== 60S ribosomal protein L13 (RPL13) in Canis lupus ==

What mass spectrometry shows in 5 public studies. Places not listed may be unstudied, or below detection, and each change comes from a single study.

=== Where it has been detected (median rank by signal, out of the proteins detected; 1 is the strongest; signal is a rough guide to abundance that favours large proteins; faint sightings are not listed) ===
endothelial colony-forming cells — rank 160 of 7200 (1 study)
SI-6 cells (Canis lupus familiaris with Influenza A virus) — rank 160 of 1300 (1 study)
MDCK cells (Canis lupus familiaris with Influenza A virus) — rank 180 of 1300 (1 study)
mammary tumor — rank 520 of 2000 (1 study)

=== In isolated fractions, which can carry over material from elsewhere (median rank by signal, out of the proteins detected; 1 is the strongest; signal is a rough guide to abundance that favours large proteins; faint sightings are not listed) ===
dog uterine stromal cells, extracellular vesicles — rank 37 of 2200 (1 study)
jejunum, mucus — rank 330 of 3500 (1 study)
cecum, mucus — rank 310 of 2700 (1 study)
duodenum, mucus — rank 380 of 3300 (1 study)
ileum, mucus — rank 390 of 3100 (1 study)
distal colon, mucus — rank 450 of 3600 (1 study)
proximal colon, mucus — rank 540 of 3200 (1 study)